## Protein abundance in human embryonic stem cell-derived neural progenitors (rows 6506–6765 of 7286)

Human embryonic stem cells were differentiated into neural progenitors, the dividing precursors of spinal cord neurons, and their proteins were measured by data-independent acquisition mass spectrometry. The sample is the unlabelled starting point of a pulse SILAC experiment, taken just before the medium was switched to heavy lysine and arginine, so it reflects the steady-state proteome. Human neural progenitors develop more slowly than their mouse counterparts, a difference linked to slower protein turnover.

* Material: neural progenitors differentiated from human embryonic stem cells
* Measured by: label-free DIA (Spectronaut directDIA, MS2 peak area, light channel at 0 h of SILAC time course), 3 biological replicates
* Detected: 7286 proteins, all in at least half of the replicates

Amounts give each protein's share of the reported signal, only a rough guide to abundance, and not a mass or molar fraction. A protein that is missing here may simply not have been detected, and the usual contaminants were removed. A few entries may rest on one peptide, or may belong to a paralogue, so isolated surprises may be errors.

Axonemal dynein light intermediate polypeptide 1 (DNALI1): 6.2 ppm; Neuron navigator 2 (NAV2): 6.2 ppm; Transcription factor MafG (MAFG): 6.2 ppm; Alpha-1-syntrophin (SNTA1): 6.2 ppm; Nuclear receptor subfamily 2 group C member 1 (NR2C1): 6.2 ppm; Disintegrin and metalloproteinase domain-containing protein 15 (ADAM15): 6.1 ppm; Beta-galactosidase-1-like protein 2 (GLB1L2): 6.1 ppm; Nuclear receptor coactivator 6 (NCOA6): 6.1 ppm; Solute carrier family 41 member 3 (SLC41A3): 6.1 ppm; Nuclear receptor coactivator 3 (NCOA3): 6.1 ppm; Kinetochore-associated protein NSL1 homolog (NSL1): 6.1 ppm; Calcium-binding and coiled-coil domain-containing protein 2 (CALCOCO2): 6.1 ppm; BCL-6 corepressor-like protein 1 (BCORL1): 6.1 ppm; Mitochondrial import inner membrane translocase subunit Tim17-A (TIMM17A): 6.1 ppm; RNA polymerase I-specific transcription initiation factor RRN3 (RRN3): 6.1 ppm; Putative Polycomb group protein ASXL2 (ASXL2): 6.1 ppm; Calcineurin-binding protein cabin-1 (CABIN1): 6.1 ppm; F-box only protein 30 (FBXO30): 6.1 ppm; Macrophage-capping protein (CAPG): 6.1 ppm; Shugoshin 2 (SGO2): 6.1 ppm; Mitochondrial transcription rescue factor 1 (MTRES1): 6.1 ppm; Serine protease HTRA1 (HTRA1): 6.1 ppm; Nuclear receptor coactivator 1 (NCOA1): 6.1 ppm; Transmembrane reductase CYB561D2 (CYB561D2): 6.1 ppm; Teneurin-3 (TENM3): 6.1 ppm; PHD finger protein 12 (PHF12): 6.1 ppm; Zinc finger protein 460 (ZNF460): 6 ppm; Galectin-3-binding protein (LGALS3BP): 6 ppm.
Phosphatidylinositol 4-phosphate 5-kinase type-1 gamma (PIP5K1C): 6 ppm; F-box-like/WD repeat-containing protein TBL1Y (TBL1Y): 6 ppm; Zinc finger HIT domain-containing protein 1 (ZNHIT1): 6 ppm; Tetratricopeptide repeat protein 33 (TTC33): 6 ppm; DNA-binding protein RFX5 (RFX5): 6 ppm; Peroxisomal acyl-coenzyme A oxidase 3 (ACOX3): 6 ppm; Peptide deformylase, mitochondrial (PDF): 6 ppm; Zinc finger protein 64 (ZFP64): 6 ppm; DNA polymerase subunit gamma-1 (POLG): 6 ppm; Choline transporter-like protein 1 (SLC44A1): 6 ppm; Akirin-2 (AKIRIN2): 6 ppm; UPF0606 protein KIAA1549 (KIAA1549): 6 ppm; Intraflagellar transport protein 43 homolog (IFT43): 6 ppm; Mitochondrial inner membrane m-AAA protease component paraplegin (SPG7): 6 ppm; Protrudin (ZFYVE27): 6 ppm; Rabenosyn-5 (RBSN): 6 ppm; Histone-lysine N-methyltransferase 2B (KMT2B): 6 ppm; Diphthine methyltransferase (DPH7): 6 ppm; Guanine nucleotide exchange protein SMCR8 (SMCR8): 6 ppm; Autophagy-related protein 2 homolog A (ATG2A): 6 ppm; Ras-related protein Rab-30 (RAB30): 6 ppm; Rho guanine nucleotide exchange factor 10-like protein (ARHGEF10L): 6 ppm; von Willebrand factor A domain-containing protein 1 (VWA1): 6 ppm; Protein lin-52 homolog (LIN52): 6 ppm; Protein FAM234B (FAM234B): 5.9 ppm; Adenine DNA glycosylase (MUTYH): 5.9 ppm; Ephrin type-A receptor 7 (EPHA7): 5.9 ppm; Cytoplasmic dynein 2 intermediate chain 1 (DYNC2I1): 5.9 ppm.
Very large A-kinase anchor protein (CRYBG3): 5.9 ppm; Lysophospholipid acyltransferase LPCAT4 (LPCAT4): 5.9 ppm; Testis-specific chromodomain protein Y 2 (CDY2A): 5.9 ppm; Tetratricopeptide repeat protein 39C (TTC39C): 5.9 ppm; Signal peptide peptidase-like 2A (SPPL2A): 5.9 ppm; Peroxisomal membrane protein PEX13 (PEX13): 5.9 ppm; Cysteine dioxygenase type 1 (CDO1): 5.9 ppm; Inositol hexakisphosphate kinase 1 (IP6K1): 5.9 ppm; Insulin receptor substrate 1 (IRS1): 5.9 ppm; Zinc finger protein 445 (ZNF445): 5.9 ppm; Thioredoxin domain-containing protein 16 (TXNDC16): 5.8 ppm; UBX domain-containing protein 2A (UBXN2A): 5.8 ppm; Poliovirus receptor (PVR): 5.8 ppm; N-terminal EF-hand calcium-binding protein 2 (NECAB2): 5.8 ppm; E3 ubiquitin-protein ligase HECW2 (HECW2): 5.8 ppm; LIM domain-binding protein 3 (LDB3): 5.8 ppm; Ubiquinol-cytochrome-c reductase complex assembly factor 3 (UQCC3): 5.8 ppm; cGMP-inhibited 3',5'-cyclic phosphodiesterase 3B (PDE3B): 5.8 ppm; Vacuolar fusion protein MON1 homolog B (MON1B): 5.8 ppm; BBSome complex member BBS2 (BBS2): 5.8 ppm; Protein SLX4IP (SLX4IP): 5.8 ppm; Terminal nucleotidyltransferase 4B (TENT4B): 5.8 ppm; Trafficking protein particle complex subunit 9 (TRAPPC9): 5.8 ppm; AT-rich interactive domain-containing protein 4A (ARID4A): 5.8 ppm; La-related protein 6 (LARP6): 5.8 ppm; Microtubule-associated protein 6 (MAP6): 5.8 ppm; Centrosome-associated protein ALMS1 (ALMS1): 5.7 ppm; Lipid droplet assembly factor 1 (LDAF1): 5.7 ppm.
Collagen alpha-1(XIV) chain (COL14A1): 5.7 ppm; Ras-related protein Rab-33A (RAB33A): 5.7 ppm; Ras-related protein Rab-3A (RAB3A): 5.7 ppm; Acyl-coenzyme A thioesterase THEM4 (THEM4): 5.7 ppm; Zinc finger protein 444 (ZNF444): 5.7 ppm; Ras-responsive element-binding protein 1 (RREB1): 5.7 ppm; E3 ubiquitin-protein ligase MGRN1 (MGRN1): 5.7 ppm; HEAT repeat-containing protein 5B (HEATR5B): 5.7 ppm; Transcription initiation factor TFIID subunit 3 (TAF3): 5.7 ppm; Transmembrane protein 115 (TMEM115): 5.7 ppm; Cysteine-rich DPF motif domain-containing protein 1 (CDPF1): 5.7 ppm; Cytoskeleton-associated protein 2-like (CKAP2L): 5.7 ppm; Protein capicua homolog (CIC): 5.7 ppm; Transcription cofactor vestigial-like protein 4 (VGLL4): 5.7 ppm; Solute carrier family 25 member 32 (SLC25A32): 5.7 ppm; Major prion protein (PRNP): 5.7 ppm; Tetratricopeptide repeat protein 13 (TTC13): 5.7 ppm; Acyl-coenzyme A diphosphatase NUDT19 (NUDT19): 5.7 ppm; Protein phosphatase 1 regulatory subunit 14A (PPP1R14A): 5.7 ppm; Ephrin-B3 (EFNB3): 5.7 ppm; ADP-ribosylation factor-related protein 1 (ARFRP1): 5.6 ppm; Rapamycin-insensitive companion of mTOR (RICTOR): 5.6 ppm; Laminin subunit alpha-5 (LAMA5): 5.6 ppm; TATA box-binding protein-associated factor RNA polymerase I subunit A (TAF1A): 5.6 ppm; Ligand-dependent nuclear receptor-interacting factor 1 (LRIF1): 5.6 ppm; NADH dehydrogenase [ubiquinone] 1 subunit C1, mitochondrial (NDUFC1): 5.6 ppm; Cadherin-11 (CDH11): 5.6 ppm; RNA-binding motif, single-stranded-interacting protein 2 (RBMS2): 5.6 ppm.
Aminomethyltransferase, mitochondrial (AMT): 5.6 ppm; Centrosomal protein of 95 kDa (CEP95): 5.6 ppm; Very long chain fatty acid elongase 1 (ELOVL1): 5.6 ppm; Alpha/beta hydrolase domain-containing protein 17B (ABHD17B): 5.6 ppm; PHD finger protein 21B (PHF21B): 5.6 ppm; Dedicator of cytokinesis protein 5 (DOCK5): 5.6 ppm; Tetraspanin-31 (TSPAN31): 5.6 ppm; Nuclear factor of activated T-cells, cytoplasmic 3 (NFATC3): 5.6 ppm; Chondroitin sulfate synthase 1 (CHSY1): 5.6 ppm; TATA box-binding protein-associated factor RNA polymerase I subunit C (TAF1C): 5.6 ppm; 52 kDa repressor of the inhibitor of the protein kinase (THAP12): 5.5 ppm; Cyclin-dependent kinase 14 (CDK14): 5.5 ppm; Glutamate-rich protein 1 (ERICH1): 5.5 ppm; Metallothionein-3 (MT3): 5.5 ppm; FAST kinase domain-containing protein 1, mitochondrial (FASTKD1): 5.5 ppm; Tyrosine-protein phosphatase non-receptor type substrate 1 (SIRPA): 5.5 ppm; Immunoglobulin superfamily member 3 (IGSF3): 5.5 ppm; Rho GTPase-activating protein 42 (ARHGAP42): 5.5 ppm; WAS/WASL-interacting protein family member 1 (WIPF1): 5.5 ppm; NmrA-like family domain-containing protein 1 (NMRAL1): 5.5 ppm; Progesterone-induced-blocking factor 1 (PIBF1): 5.5 ppm; PR domain zinc finger protein 15 (PRDM15): 5.5 ppm; 5-oxoprolinase (OPLAH): 5.5 ppm; Zinc finger and BTB domain-containing protein 34 (ZBTB34): 5.5 ppm; WD repeat and FYVE domain-containing protein 3 (WDFY3): 5.5 ppm; F-box only protein 3 (FBXO3): 5.5 ppm; Vacuolar protein sorting-associated protein 54 (VPS54): 5.5 ppm; E3 ubiquitin-protein ligase RNF168 (RNF168): 5.4 ppm.
ZZ-type zinc finger-containing protein 3 (ZZZ3): 5.4 ppm; Actin, cytoplasmic 1 (ACTB): 5.4 ppm; Homeobox protein TGIF2 (TGIF2): 5.4 ppm; Integral membrane protein GPR180 (GPR180): 5.4 ppm; Tetratricopeptide repeat protein 17 (TTC17): 5.4 ppm; GPI-N-acetylgalactosamine transferase PGAP4 (PGAP4): 5.4 ppm; Dual specificity tyrosine-phosphorylation-regulated kinase 1B (DYRK1B): 5.4 ppm; Glycerol kinase (GK): 5.4 ppm; Transcriptional activator GLI3 (GLI3): 5.4 ppm; Death domain-containing protein CRADD (CRADD): 5.4 ppm; Ras-related protein Rab-12 (RAB12): 5.4 ppm; Coiled-coil domain-containing protein 71 (CCDC71): 5.4 ppm; CBY1-interacting BAR domain-containing protein 1 (CIBAR1): 5.4 ppm; Centromere-associated protein E (CENPE): 5.4 ppm; Transcription initiation protein SPT3 homolog (SUPT3H): 5.3 ppm; General transcription factor IIH subunit 1 (GTF2H1): 5.3 ppm; Apolipoprotein L2 (APOL2): 5.3 ppm; Fasciculation and elongation protein zeta-1 (FEZ1): 5.3 ppm; Rap guanine nucleotide exchange factor 1 (RAPGEF1): 5.3 ppm; Regulator of nonsense transcripts 3A (UPF3A): 5.3 ppm; Ubiquitin carboxyl-terminal hydrolase 40 (USP40): 5.3 ppm; LIM domain kinase 2 (LIMK2): 5.3 ppm; Rho GTPase-activating protein 32 (ARHGAP32): 5.3 ppm; Inhibitor of Bruton tyrosine kinase (IBTK): 5.3 ppm; P2X purinoceptor 4 (P2RX4): 5.3 ppm; Inhibitor of nuclear factor kappa-B kinase subunit beta (IKBKB): 5.3 ppm; RCC1 domain-containing protein 1 (RCCD1): 5.3 ppm; Protein FAM161A (FAM161A): 5.3 ppm.
Kelch-like protein 26 (KLHL26): 5.3 ppm; Integrin alpha-1 (ITGA1): 5.3 ppm; Pleckstrin homology domain-containing family G member 2 (PLEKHG2): 5.3 ppm; Carbohydrate sulfotransferase 10 (CHST10): 5.3 ppm; Up-regulator of cell proliferation (URGCP): 5.3 ppm; U11/U12 small nuclear ribonucleoprotein 48 kDa protein (SNRNP48): 5.2 ppm; Sodium-dependent phosphate transporter 2 (SLC20A2): 5.2 ppm; Bridge-like lipid transfer protein family member 2 (BLTP2): 5.2 ppm; Zinc finger protein 581 (ZNF581): 5.2 ppm; Solute carrier family 2, facilitated glucose transporter member 6 (SLC2A6): 5.2 ppm; Little elongation complex subunit 2 (ICE2): 5.2 ppm; UDP-glucose:glycoprotein glucosyltransferase 2 (UGGT2): 5.2 ppm; Leucine-rich repeat-containing protein 14 (LRRC14): 5.2 ppm; Ankyrin repeat domain-containing protein 11 (ANKRD11): 5.2 ppm; Protein MMS22-like (MMS22L): 5.2 ppm; tRNA-uridine aminocarboxypropyltransferase 1 (DTWD1): 5.2 ppm; Ubiquitin carboxyl-terminal hydrolase 32 (USP32): 5.2 ppm; Nucleic acid dioxygenase ALKBH1 (ALKBH1): 5.2 ppm; DENN domain-containing protein 11 (DENND11): 5.2 ppm; NADPH-dependent diflavin oxidoreductase 1 (NDOR1): 5.2 ppm; High mobility group nucleosome-binding domain-containing protein 3 (HMGN3): 5.2 ppm; Lysosomal cobalamin transport escort protein LMBD1 (LMBRD1): 5.2 ppm; Protein tyrosine phosphatase type IVA 1 (PTP4A1): 5.2 ppm; Epithelial discoidin domain-containing receptor 1 (DDR1): 5.1 ppm; MAP kinase-activated protein kinase 5 (MAPKAPK5): 5.1 ppm; CDK5 and ABL1 enzyme substrate 2 (CABLES2): 5.1 ppm; Phosphorylase b kinase gamma catalytic chain, liver/testis isoform (PHKG2): 5.1 ppm; Ubiquitin carboxyl-terminal hydrolase 30 (USP30): 5.1 ppm.
Glycine amidinotransferase, mitochondrial (GATM): 5.1 ppm; Inositol 1,4,5-trisphosphate receptor-interacting protein (ITPRIP): 5.1 ppm; Microfibrillar-associated protein 2 (MFAP2): 5.1 ppm; Zinc finger protein 148 (ZNF148): 5.1 ppm; Electroneutral sodium bicarbonate exchanger 1 (SLC4A8): 5.1 ppm; Neural cell adhesion molecule L1 (L1CAM): 5.1 ppm; Palmitoyltransferase ZDHHC6 (ZDHHC6): 5.1 ppm; Guanosine-3',5'-bis(diphosphate) 3'-pyrophosphohydrolase MESH1 (HDDC3): 5.1 ppm; Zinc finger protein 654 (ZNF654): 5.1 ppm; Transcription elongation factor, mitochondrial (TEFM): 5.1 ppm; Perilipin-2 (PLIN2): 5.1 ppm; Protein-L-isoaspartate O-methyltransferase domain-containing protein 2 (PCMTD2): 5.1 ppm; Kinesin-like protein KIF7 (KIF7): 5.1 ppm; Roundabout homolog 2 (ROBO2): 5.1 ppm; Disabled homolog 2 (DAB2): 5.1 ppm; TNF receptor-associated factor 3 (TRAF3): 5.1 ppm; Polyisoprenoid diphosphate/phosphate phosphohydrolase PLPP6 (PLPP6): 5 ppm; Decapping and exoribonuclease protein (DXO): 5 ppm; Acylphosphatase-2 (ACYP2): 5 ppm; Zinc finger protein 131 (ZNF131): 5 ppm; Methionine--tRNA ligase, mitochondrial (MARS2): 5 ppm; [Pyruvate dehydrogenase (acetyl-transferring)] kinase isozyme 2, mitochondrial (PDK2): 5 ppm; Embryonal Fyn-associated substrate (EFS): 5 ppm; U7 snRNA-associated Sm-like protein LSm11 (LSM11): 5 ppm; E3 ubiquitin-protein ligase RNF14 (RNF14): 5 ppm; Winged helix repair factor 1 (WHR1): 5 ppm; Osteopetrosis-associated transmembrane protein 1 (OSTM1): 5 ppm; Homeobox protein Hox-D3 (HOXD3): 5 ppm.
PRKCA-binding protein (PICK1): 5 ppm; TRAF3-interacting protein 1 (TRAF3IP1): 5 ppm; Checkpoint protein HUS1 (HUS1): 5 ppm; E3 ubiquitin-protein ligase makorin-1 (MKRN1): 5 ppm; Coiled-coil domain-containing protein 8 (CCDC8): 4.9 ppm; Histone-lysine N-methyltransferase, H3 lysine-79 specific (DOT1L): 4.9 ppm; Procollagen-lysine,2-oxoglutarate 5-dioxygenase 2 (PLOD2): 4.9 ppm; Zinc finger protein 121 (ZNF121): 4.9 ppm; Outer kinetochore KNL1 complex subunit KNL1 (KNL1): 4.9 ppm; Aldo-keto reductase family 1 member C1 (AKR1C1): 4.9 ppm, detected in 2 of 3; GPN-loop GTPase 3 (GPN3): 4.9 ppm; Long-chain-fatty-acid--CoA ligase 1 (ACSL1): 4.9 ppm; FYVE, RhoGEF and PH domain-containing protein 6 (FGD6): 4.9 ppm; Myotubularin (MTM1): 4.9 ppm; Homeobox-containing protein 1 (HMBOX1): 4.9 ppm; E3 ubiquitin-protein ligase UBR3 (UBR3): 4.9 ppm; Pterin-4-alpha-carbinolamine dehydratase 2 (PCBD2): 4.9 ppm; WD repeat-containing protein 47 (WDR47): 4.9 ppm; Stathmin-3 (STMN3): 4.9 ppm; Complex I assembly factor TMEM126B, mitochondrial (TMEM126B): 4.8 ppm; Protein chibby homolog 1 (CBY1): 4.8 ppm; Calcium uniporter regulatory subunit MCUb, mitochondrial (MCUB): 4.8 ppm; Cingulin (CGN): 4.8 ppm; Transcriptional adapter 2-beta (TADA2B): 4.8 ppm; Transcription factor SOX-11 (SOX11): 4.8 ppm; Putative RNA polymerase II subunit B1 CTD phosphatase RPAP2 (RPAP2): 4.8 ppm; Divergent protein kinase domain 1B (DIPK1B): 4.8 ppm; ATP-dependent DNA helicase Q5 (RECQL5): 4.8 ppm.
Forkhead box protein O3B (FOXO3B): 4.8 ppm; tRNA (adenine(58)-N(1))-methyltransferase, mitochondrial (TRMT61B): 4.8 ppm; R3H domain-containing protein 1 (R3HDM1): 4.8 ppm; Serine/threonine-protein kinase 10 (STK10): 4.8 ppm; NHS-like protein 1 (NHSL1): 4.8 ppm; Centrosome-associated protein 350 (CEP350): 4.8 ppm; Nuclear protein AMMECR1 (AMMECR1): 4.8 ppm; Ubiquitin carboxyl-terminal hydrolase 46 (USP46): 4.8 ppm.